# CTHT_0045230 Ribosomal protein L18-like protein in Chaetomium thermophilum

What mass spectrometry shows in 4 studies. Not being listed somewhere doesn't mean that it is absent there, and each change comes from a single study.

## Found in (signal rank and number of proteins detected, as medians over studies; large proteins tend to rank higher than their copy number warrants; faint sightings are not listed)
- cultured cells	#9 of 5000 (1 study)
- mycelium	#650 of 3700 (1 study)

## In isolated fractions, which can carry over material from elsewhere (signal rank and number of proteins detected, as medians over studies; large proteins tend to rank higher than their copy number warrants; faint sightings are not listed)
- cultured cells, high-molecular-weight SEC fractions	#69 of 3000 (1 study)

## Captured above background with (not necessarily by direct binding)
- Naa15 pull-down vs untagged wild-type control, in IgG-Sepharose TAP pull-outs from mycelium of Chaetomium thermophilum: 5.2-fold (n=3)